Title: TG 14:0_16:0_16:1

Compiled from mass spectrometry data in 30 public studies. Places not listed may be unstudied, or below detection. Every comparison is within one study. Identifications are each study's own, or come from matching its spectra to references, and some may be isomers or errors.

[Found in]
* liver (Mus musculus): 4 studies
* blood plasma (Homo sapiens): 2 studies
* left ventricle (Homo sapiens): 2 studies
* MIA PaCa-2 cells (Homo sapiens): 2 studies
* ear skin (Mus musculus): 2 studies
* lung (Mus musculus): 2 studies
* 17CM98 cells (Canis lupus familiaris): 1 study
* Abram cells (Canis lupus familiaris): 1 study
* Angus cells (Canis lupus familiaris): 1 study
* Bliley cells (Canis lupus familiaris): 1 study
* C2 cells (Canis lupus familiaris): 1 study
* CML10C2 cells (Canis lupus familiaris): 1 study
* CML6M cells (Canis lupus familiaris): 1 study
* CMT12 cells (Canis lupus familiaris): 1 study
* CMT27 cells (Canis lupus familiaris): 1 study
* CTAC cells (Canis lupus familiaris): 1 study
* Cindy-HSA cells (Canis lupus familiaris): 1 study
* D17 cells (Canis lupus familiaris): 1 study
* DH82 cells (Canis lupus familiaris): 1 study
* Den-HSA cells (Canis lupus familiaris): 1 study
* Gracie cells (Canis lupus familiaris): 1 study
* HMPOS cells (Canis lupus familiaris): 1 study
* Jones cells (Canis lupus familiaris): 1 study
* Kinsey cells (Canis lupus familiaris): 1 study
* McKinley cells (Canis lupus familiaris): 1 study
* Moresco cells (Canis lupus familiaris): 1 study
* Nike cells (Canis lupus familiaris): 1 study
* OS24 cells (Canis lupus familiaris): 1 study
* OSA8 cells (Canis lupus familiaris): 1 study
* PARKS cells (Canis lupus familiaris): 1 study
* SB cells (Canis lupus familiaris): 1 study
* STSA-1 cells (Canis lupus familiaris): 1 study
* Tyler1 cells (Canis lupus familiaris): 1 study
* Tyler2 cells (Canis lupus familiaris): 1 study
* Yamane cells (Canis lupus familiaris): 1 study
* skeletal muscle (Danio rerio): 1 study
* head (Drosophila melanogaster): 1 study
* HEK293 cells (Homo sapiens): 1 study
* dedifferentiated liposarcoma cells (Homo sapiens): 1 study
* subcutaneous adipose tissue (Homo sapiens): 1 study
* visceral adipose tissue (Homo sapiens): 1 study
* bone (Homo sapiens): 1 study
* superior frontal grey matter (Homo sapiens): 1 study
* superior frontal white matter (Homo sapiens): 1 study
* superior parietal grey matter (Homo sapiens): 1 study
* superior parietal white matter (Homo sapiens): 1 study
* A375 cells (Homo sapiens): 1 study
* HCT116 spheroids (Homo sapiens): 1 study
* HT-29 spheroids (Homo sapiens): 1 study
* PANC-1 cells (Homo sapiens): 1 study
* white adipose tissue (Homo sapiens): 1 study
* brain (Mesocricetus auratus): 1 study
* C2C12 cells (Mus musculus): 1 study
* adrenal gland (Mus musculus): 1 study
* brown adipose tissue (Mus musculus): 1 study
* eye (Mus musculus): 1 study
* kidney (Mus musculus): 1 study
* skeletal muscle (Mus musculus): 1 study
* small intestine (Mus musculus): 1 study
* testis (Mus musculus): 1 study
* white adipose tissue (Mus musculus): 1 study
* blood serum (Mus musculus): 1 study
* lung (Mus musculus with Mycobacterium tuberculosis): 1 study
* adipose tissue (Mus musculus): 1 study
* inguinal adipose tissue (Mus musculus): 1 study
* perigonadal adipose tissue (Mus musculus): 1 study
* liver tumor (Mus musculus): 1 study
* CD8+ T cells (Mus musculus): 1 study
* perigonadal white adipose tissue (Mus musculus): 1 study
* brain (Mus musculus): 1 study

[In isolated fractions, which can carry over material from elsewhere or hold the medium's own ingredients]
* skeletal muscle, mitochondria (Mus musculus): 1 study
* blood plasma, lipoprotein fractions (Mus musculus): 1 study

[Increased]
* phosphoethanolamine (1 day) vs control medium [activated OT-I CD8+ T cells from mice expanded in culture]: 1.6x (n=5)
* phosphoethanolamine (3 days) vs control medium [activated OT-I CD8+ T cells from mice expanded in culture]: 1.6x (n=5)

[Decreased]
* whole-body Gclc knockout vs wild type, both tamoxifen-treated [serum of adult mice]: 9.5x (n=4)
* Spade vs wild type at 10 weeks [ear skin of mice at 10 weeks of age]: 2.5x (n=3)
* maternal LPS (12 h) vs vehicle [liver of female fetuses of C57BL/6JRj mice at gestation day 17]: 1.5x (n=8)
* adipocyte-specific HSL knockout vs control [perigonadal white adipose tissue of adult mice]: 1.5x (n=4)